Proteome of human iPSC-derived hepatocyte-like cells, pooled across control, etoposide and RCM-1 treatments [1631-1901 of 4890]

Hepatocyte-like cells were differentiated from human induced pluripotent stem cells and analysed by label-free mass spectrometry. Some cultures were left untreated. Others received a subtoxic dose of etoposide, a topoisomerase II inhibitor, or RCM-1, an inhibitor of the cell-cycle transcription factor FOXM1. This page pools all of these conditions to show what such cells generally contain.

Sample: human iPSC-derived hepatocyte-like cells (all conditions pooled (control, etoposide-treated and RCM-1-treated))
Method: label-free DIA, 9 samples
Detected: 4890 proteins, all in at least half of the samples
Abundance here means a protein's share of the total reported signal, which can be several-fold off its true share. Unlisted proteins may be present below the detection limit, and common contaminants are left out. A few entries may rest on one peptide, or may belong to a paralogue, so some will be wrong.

rank	gene name	protein	abundance (ppm)	detected in
1631	NCKAP1	Nck-associated protein 1	70	9/9
1632	RBP4	Retinol-binding protein 4	70	9/9
1633	SRPRA	Signal recognition particle receptor subunit alpha	70	9/9
1634	ESYT2	Extended synaptotagmin-2	70	9/9
1635	CCAR2	Cell cycle and apoptosis regulator protein 2	70	9/9
1636	RHOG	Rho-related GTP-binding protein RhoG	70	9/9
1637	EDF1	Endothelial differentiation-related factor 1	70	9/9
1638	SNAP23	Synaptosomal-associated protein 23	70	9/9
1639	ILK	Scaffold protein ILK	70	9/9
1640	CIRBP	Cold-inducible RNA-binding protein	70	9/9
1641	SEC24C	Protein transport protein Sec24C	70	9/9
1642	CNPY4	Protein canopy homolog 4	69	9/9
1643	RAB21	Ras-related protein Rab-21	69	9/9
1644	DARS2	Aspartate--tRNA ligase, mitochondrial	69	9/9
1645	SUGT1	Protein SGT1 homolog	69	9/9
1646	GET3	ATPase GET3	69	9/9
1647	MINPP1	Multiple inositol polyphosphate phosphatase 1	69	9/9
1648	SRRM1	Serine/arginine repetitive matrix protein 1	69	9/9
1649	PARD6B	Partitioning defective 6 homolog beta	69	9/9
1650	RRAS2	Ras-related protein R-Ras2	69	9/9
1651	SPINT2	Kunitz-type protease inhibitor 2	69	9/9
1652	NHP2	H/ACA ribonucleoprotein complex subunit 2	69	9/9
1653	ECE1	Endothelin-converting enzyme 1	69	9/9
1654	IVD	Isovaleryl-CoA dehydrogenase, mitochondrial	69	9/9
1655	RP2	Protein XRP2	69	9/9
1656	LACTB	Serine beta-lactamase-like protein LACTB, mitochondrial	68	9/9
1657	FAM3C	Protein FAM3C	68	9/9
1658	PITRM1	Presequence protease, mitochondrial	68	9/9
1659	RETREG3	Reticulophagy regulator 3	68	9/9
1660	PPP1R7	Protein phosphatase 1 regulatory subunit 7	68	9/9
1661	SPATS2L	SPATS2-like protein	68	9/9
1662	MPZL1	Myelin protein zero-like protein 1	68	9/9
1663	NADK2	NAD kinase 2, mitochondrial	68	9/9
1664	PGP	Glycerol-3-phosphate phosphatase	68	9/9
1665	P2RX4	P2X purinoceptor 4	68	9/9
1666	SRP68	Signal recognition particle subunit SRP68	68	9/9
1667	DDX19A	ATP-dependent RNA helicase DDX19A	68	9/9
1668	YIF1A	Protein YIF1A	68	9/9
1669	SLC5A3	Sodium/myo-inositol cotransporter	68	9/9
1670	ITGA6	Integrin alpha-6	68	9/9
1671	NCAPG	Condensin complex subunit 3	67	5/9
1672	RIC8A	Chaperone Ric-8A	67	9/9
1673	DNM1L	Dynamin-1-like protein	67	9/9
1674	SULT1A3/SULT1A4	Sulfotransferase 1A3	67	9/9
1675	RAB32	Ras-related protein Rab-32	67	9/9
1676	TOMM22	Mitochondrial import receptor subunit TOM22 homolog	67	9/9
1677	TSFM	Elongation factor Ts, mitochondrial	67	9/9
1678	CTBS	Di-N-acetylchitobiase	67	9/9
1679	STX7	Syntaxin-7	67	9/9
1680	METAP1	Methionine aminopeptidase 1	67	9/9
1681	TNIK	TRAF2 and NCK-interacting protein kinase	67	9/9
1682	GNA13	Guanine nucleotide-binding protein subunit alpha-13	67	9/9
1683	PDHX	Pyruvate dehydrogenase protein X component, mitochondrial	67	9/9
1684	SLC1A3	Excitatory amino acid transporter 1	67	9/9
1685	PTPN11	Tyrosine-protein phosphatase non-receptor type 11	67	9/9
1686	FDFT1	Squalene synthase	67	9/9
1687	TMEM245	Transmembrane protein 245	66	9/9
1688	MAP1LC3A	Microtubule-associated protein 1 light chain 3 alpha	66	8/9
1689	MTCH1	Mitochondrial carrier homolog 1	66	9/9
1690	HLA-C	HLA class I histocompatibility antigen, C alpha chain	66	9/9
1691	HSD17B2	17-beta-hydroxysteroid dehydrogenase type 2	66	9/9
1692	SYNJ2BP	Synaptojanin-2-binding protein	66	9/9
1693	MYO18A	Unconventional myosin-XVIIIa	66	9/9
1694	RHEB	GTP-binding protein Rheb	65	9/9
1695	SNX1	Sorting nexin-1	65	9/9
1696	HGS	Hepatocyte growth factor-regulated tyrosine kinase substrate	65	9/9
1697	MT-CO1	Cytochrome c oxidase subunit 1	65	9/9
1698	GGCX	Vitamin K-dependent gamma-carboxylase	65	9/9
1699	PRRC2A	Protein PRRC2A	65	8/9
1700	TRIP10	Cdc42-interacting protein 4	65	9/9
1701	ACAD9	Complex I assembly factor ACAD9, mitochondrial	65	9/9
1702	MEAK7	MTOR-associated protein MEAK7	65	9/9
1703	FAM114A1	Protein NOXP20	65	9/9
1704	LYRM7	Complex III assembly factor LYRM7	65	5/9
1705	PFKM	ATP-dependent 6-phosphofructokinase, muscle type	65	9/9
1706	LIMA1	LIM domain and actin-binding protein 1	65	9/9
1707	NDUFA10	NADH dehydrogenase [ubiquinone] 1 alpha subcomplex subunit 10, mitochondrial	65	9/9
1708	TOR1AIP2	Torsin-1A-interacting protein 2	65	9/9
1709	BNIP1	Vesicle transport protein SEC20	65	5/9
1710	ME1	NADP-dependent malic enzyme	65	9/9
1711	PRAF2	PRA1 family protein 2	65	9/9
1712	COX20	Cytochrome c oxidase assembly protein COX20, mitochondrial	65	9/9
1713	LSM4	U6 snRNA-associated Sm-like protein LSm4	65	9/9
1714	TJP2	Tight junction protein 2	65	9/9
1715	TBL1XR1	F-box-like/WD repeat-containing protein TBL1XR1	65	9/9
1716	PRPS2	Ribose-phosphate pyrophosphokinase 2	65	9/9
1717	PXDN	Peroxidasin homolog	65	9/9
1718	RAD23A	UV excision repair protein RAD23 homolog A	65	9/9
1719	P3H3	Prolyl 3-hydroxylase 3	64	9/9
1720	ROCK2	Rho-associated protein kinase 2	64	9/9
1721	CLINT1	Clathrin interactor 1	64	9/9
1722	ARSL	Arylsulfatase L	64	9/9
1723	CTSV	Cathepsin L2	64	9/9
1724	THRAP3	Thyroid hormone receptor-associated protein 3	64	9/9
1725	IDUA	Alpha-L-iduronidase	64	9/9
1726	GBF1	Golgi-specific brefeldin A-resistance guanine nucleotide exchange factor 1	64	9/9
1727	TMPO	Lamina-associated polypeptide 2, isoforms beta/gamma	64	9/9
1728	OSBP	Oxysterol-binding protein 1	64	9/9
1729	LAP3	Cytosol aminopeptidase	64	9/9
1730	TSPAN14	Tetraspanin-14	64	9/9
1731	FABP3	Fatty acid-binding protein, heart	64	9/9
1732	STAM	Signal transducing adapter molecule 1	64	9/9
1733	HDAC1	Histone deacetylase 1	64	9/9
1734	ATAD1	Outer mitochondrial transmembrane helix translocase	63	9/9
1735	TIAL1	Nucleolysin TIAR	63	9/9
1736	RHOC	Rho-related GTP-binding protein RhoC	63	9/9
1737	PRKAA1	5'-AMP-activated protein kinase catalytic subunit alpha-1	63	9/9
1738	PGAM5	Serine/threonine-protein phosphatase PGAM5, mitochondrial	63	9/9
1739	EMP3	Epithelial membrane protein 3	63	9/9
1740	RBM4	RNA-binding protein 4	63	9/9
1741	TRAPPC3	Trafficking protein particle complex subunit 3	63	9/9
1742	MCFD2	Multiple coagulation factor deficiency protein 2	63	9/9
1743	RMND1	Required for meiotic nuclear division protein 1 homolog	63	9/9
1744	SCX	Basic helix-loop-helix transcription factor scleraxis	63	6/9
1745	ITIH4	Inter-alpha-trypsin inhibitor heavy chain H4	63	7/9
1746	POLDIP2	Polymerase delta-interacting protein 2	63	9/9
1747	AKR7A2	Aflatoxin B1 aldehyde reductase member 2	63	9/9
1748	SSBP1	Single-stranded DNA-binding protein, mitochondrial	63	9/9
1749	RANGAP1	Ran GTPase-activating protein 1	63	9/9
1750	MMGT1	ER membrane protein complex subunit 5	63	8/9
1751	UBAP2L	Ubiquitin-associated protein 2-like	63	9/9
1752	SLC7A1	High affinity cationic amino acid transporter 1	63	9/9
1753	LEMD2	LEM domain-containing protein 2	63	9/9
1754	GPRC5C	G-protein coupled receptor family C group 5 member C	62	9/9
1755	SHTN1	Shootin-1	62	9/9
1756	TAF15	TATA-binding protein-associated factor 2N	62	9/9
1757	AMACR	Alpha-methylacyl-CoA racemase	62	9/9
1758	SQSTM1	Sequestosome-1	62	9/9
1759	DLG1	Disks large homolog 1	62	9/9
1760	CHP1	Calcineurin B homologous protein 1	62	9/9
1761	ABHD12	Lysophosphatidylserine lipase ABHD12	62	9/9
1762	ADSS2	Adenylosuccinate synthetase isozyme 2	62	9/9
1763	U2AF1	Splicing factor U2AF 35 kDa subunit	62	9/9
1764	TMEM120A	Transmembrane protein 120A	62	9/9
1765	LSM6	U6 snRNA-associated Sm-like protein LSm6	62	9/9
1766	COPS5	COP9 signalosome complex subunit 5	62	9/9
1767	LETM1	Mitochondrial proton/calcium exchanger protein	62	9/9
1768	LSM7	U6 snRNA-associated Sm-like protein LSm7	62	9/9
1769	GBE1	1,4-alpha-glucan-branching enzyme	62	9/9
1770	API5	Apoptosis inhibitor 5	62	9/9
1771	RAB31	Ras-related protein Rab-31	61	9/9
1772	PITPNA	Phosphatidylinositol transfer protein alpha isoform	61	9/9
1773	NID1	Nidogen-1	61	9/9
1774	ADPRS	ADP-ribosylhydrolase ARH3	61	9/9
1775	LRRN4	Leucine-rich repeat neuronal protein 4	61	9/9
1776	HDHD3	Haloacid dehalogenase-like hydrolase domain-containing protein 3	61	9/9
1777	P3H4	Endoplasmic reticulum protein SC65	61	9/9
1778	ANO10	Anoctamin-10	61	9/9
1779	MMUT	Methylmalonyl-CoA mutase, mitochondrial	61	9/9
1780	CLPTM1	Putative lipid scramblase CLPTM1	61	9/9
1781	HNRNPUL1	Heterogeneous nuclear ribonucleoprotein U-like protein 1	61	9/9
1782	CSRP2	Cysteine and glycine-rich protein 2	61	9/9
1783	SNRNP40	U5 small nuclear ribonucleoprotein 40 kDa protein	61	9/9
1784	GTPBP4	GTP-binding protein 4	61	9/9
1785	YIPF5	Protein YIPF5	61	9/9
1786	NUDT4	Diphosphoinositol polyphosphate phosphohydrolase 2	60	9/9
1787	CSNK1A1	Casein kinase I isoform alpha	60	9/9
1788	CARM1	Histone-arginine methyltransferase CARM1	60	9/9
1789	DHRS4	Dehydrogenase/reductase SDR family member 4	60	9/9
1790	STUB1	E3 ubiquitin-protein ligase CHIP	60	9/9
1791	ACSS3	Acyl-CoA synthetase short-chain family member 3, mitochondrial	60	9/9
1792	SARNP	SAP domain-containing ribonucleoprotein	60	9/9
1793	TNFRSF10B	Tumor necrosis factor receptor superfamily member 10B	60	9/9
1794	PREB	Guanine nucleotide-exchange factor SEC12	60	9/9
1795	CAT	Catalase	60	9/9
1796	DYNC1LI2	Cytoplasmic dynein 1 light intermediate chain 2	60	9/9
1797	KYAT3	Kynurenine--oxoglutarate transaminase 3	60	9/9
1798	LAMA2	Laminin subunit alpha-2	60	8/9
1799	SNTB1	Beta-1-syntrophin	60	9/9
1800	MAP2K1	Dual specificity mitogen-activated protein kinase kinase 1	60	9/9
1801	SQLE	Squalene monooxygenase	60	9/9
1802	GLUL	Glutamine synthetase	60	9/9
1803	DOCK7	Dedicator of cytokinesis protein 7	60	9/9
1804	CPSF7	Cleavage and polyadenylation specificity factor subunit 7	59	9/9
1805	HIBADH	3-hydroxyisobutyrate dehydrogenase, mitochondrial	59	9/9
1806	TMX1	Thioredoxin-related transmembrane protein 1	59	9/9
1807	PLBD1	Phospholipase B-like 1	59	9/9
1808	RAB8B	Ras-related protein Rab-8B	59	9/9
1809	TPD52	Tumor protein D52	59	9/9
1810	SDF2L1	Stromal cell-derived factor 2-like protein 1	59	9/9
1811	WFS1	Wolframin	59	9/9
1812	TPR	Nucleoprotein TPR	59	9/9
1813	GCDH	Glutaryl-CoA dehydrogenase, mitochondrial	59	9/9
1814	TRPC5	Short transient receptor potential channel 5	59	7/9
1815	COPS3	COP9 signalosome complex subunit 3	59	9/9
1816	RAB6B	Ras-related protein Rab-6B	58	8/9
1817	PIP4K2C	Phosphatidylinositol 5-phosphate 4-kinase type-2 gamma	58	9/9
1818	ENTPD5	Nucleoside diphosphate phosphatase ENTPD5	58	9/9
1819	NAXE	NAD(P)H-hydrate epimerase	58	9/9
1820	FAM98A	Protein FAM98A	58	9/9
1821	COPS2	COP9 signalosome complex subunit 2	58	9/9
1822	NDUFA5	NADH dehydrogenase [ubiquinone] 1 alpha subcomplex subunit 5	58	9/9
1823	RAB17	Ras-related protein Rab-17	58	9/9
1824	PCYT2	Ethanolamine-phosphate cytidylyltransferase	58	9/9
1825	CPS1	Carbamoyl-phosphate synthase [ammonia], mitochondrial	58	9/9
1826	SNX12	Sorting nexin-12	58	9/9
1827	PDLIM7	PDZ and LIM domain protein 7	58	9/9
1828	NDUFB4	NADH dehydrogenase [ubiquinone] 1 beta subcomplex subunit 4	58	9/9
1829	ATXN2L	Ataxin-2-like protein	58	9/9
1830	EGFR	Epidermal growth factor receptor	58	9/9
1831	YIF1B	Protein YIF1B	58	9/9
1832	NOC2L	Nucleolar complex protein 2 homolog	58	9/9
1833	STIM1	Stromal interaction molecule 1	58	9/9
1834	CTH	Cystathionine gamma-lyase	58	9/9
1835	PRPF40A	Pre-mRNA-processing factor 40 homolog A	58	9/9
1836	SLC44A4	Choline transporter-like protein 4	58	9/9
1837	BZW2	eIF5-mimic protein 1	57	9/9
1838	DSC2	Desmocollin-2	57	9/9
1839	SF3A2	Splicing factor 3A subunit 2	57	9/9
1840	GAPVD1	GTPase-activating protein and VPS9 domain-containing protein 1	57	9/9
1841	LCLAT1	Lysocardiolipin acyltransferase 1	57	9/9
1842	CLPTM1L	Lipid scramblase CLPTM1L	57	9/9
1843	PACSIN3	Protein kinase C and casein kinase substrate in neurons protein 3	57	9/9
1844	LLGL2	LLGL scribble cell polarity complex component 2	57	9/9
1845	TBL2	Transducin beta-like protein 2	57	9/9
1846	PLXNB2	Plexin-B2	57	9/9
1847	SEC14L2	SEC14-like protein 2	57	7/9
1848	SLC49A4	Solute carrier family 49 member 4	57	7/9
1849	RBM25	RNA-binding protein 25	57	9/9
1850	SEC24A	Protein transport protein Sec24A	57	9/9
1851	EHHADH	Peroxisomal bifunctional enzyme	56	9/9
1852	ABHD11	sn-1-specific diacylglycerol lipase ABHD11	56	9/9
1853	SDF4	45 kDa calcium-binding protein	56	9/9
1854	EMD	Emerin	56	9/9
1855	INF2	Inverted formin-2	56	9/9
1856	LRRFIP1	Leucine-rich repeat flightless-interacting protein 1	56	9/9
1857	FKBP5	Peptidyl-prolyl cis-trans isomerase FKBP5	56	9/9
1858	NDUFAB1	Acyl carrier protein, mitochondrial	56	7/9
1859	TNKS1BP1	182 kDa tankyrase-1-binding protein	56	9/9
1860	NME4	Nucleoside diphosphate kinase, mitochondrial	56	9/9
1861	TOM1	Target of Myb1 membrane trafficking protein	56	9/9
1862	PRMT5	Protein arginine N-methyltransferase 5	56	9/9
1863	CRK	Adapter molecule crk	56	9/9
1864	RAP2C	Ras-related protein Rap-2c	56	9/9
1865	ATRAID	All-trans retinoic acid-induced differentiation factor	56	8/9
1866	STARD10	START domain-containing protein 10	56	9/9
1867	RBM33	RNA-binding protein 33	56	6/9
1868	PDE12	2',5'-phosphodiesterase 12	56	9/9
1869	DBNL	Drebrin-like protein	56	9/9
1870	PGM2L1	Glucose 1,6-bisphosphate synthase	55	9/9
1871	RABAC1	Prenylated Rab acceptor protein 1	55	8/9
1872	BCAT2	Branched-chain-amino-acid aminotransferase, mitochondrial	55	9/9
1873	EIF2AK2	Interferon-induced, double-stranded RNA-activated protein kinase	55	9/9
1874	SMARCC1	SWI/SNF complex subunit SMARCC1	55	9/9
1875	PPP6C	Serine/threonine-protein phosphatase 6 catalytic subunit	55	9/9
1876	CHMP4B	Charged multivesicular body protein 4b	55	9/9
1877	PPL	Periplakin	55	9/9
1878	UBE2H	Ubiquitin-conjugating enzyme E2 H	55	9/9
1879	CD46	Membrane cofactor protein	55	9/9
1880	GOLGB1	Golgin subfamily B member 1	55	9/9
1881	ACTR10	Actin-related protein 10	55	9/9
1882	MTPN	Myotrophin	54	9/9
1883	FNTA	Protein farnesyltransferase/geranylgeranyltransferase type-1 subunit alpha	54	9/9
1884	UCHL3	Ubiquitin carboxyl-terminal hydrolase isozyme L3	54	9/9
1885	CCDC6	Coiled-coil domain-containing protein 6	54	9/9
1886	CPSF6	Cleavage and polyadenylation specificity factor subunit 6	54	9/9
1887	CAD	Multifunctional protein CAD	54	9/9
1888	CNN1	Calponin-1	54	9/9
1889	CD2AP	CD2-associated protein	54	9/9
1890	ATP6AP2	Renin receptor	54	9/9
1891	SEPTIN10	Septin-10	54	9/9
1892	TMEM41A	Transmembrane protein 41A	54	9/9
1893	PRKRA	Interferon-inducible double-stranded RNA-dependent protein kinase activator A	54	9/9
1894	PLPP1	Phospholipid phosphatase 1	54	9/9
1895	FTL	Ferritin light chain	54	9/9
1896	EIF3K	Eukaryotic translation initiation factor 3 subunit K	54	9/9
1897	RAB34	Ras-related protein Rab-34	54	9/9
1898	SEL1L	Protein sel-1 homolog 1	54	9/9
1899	YTHDF3	YTH domain-containing family protein 3	54	9/9
1900	BOLA2	BolA-like protein 2	54	9/9
1901	AHCYL1	S-adenosylhomocysteine hydrolase-like protein 1	54	9/9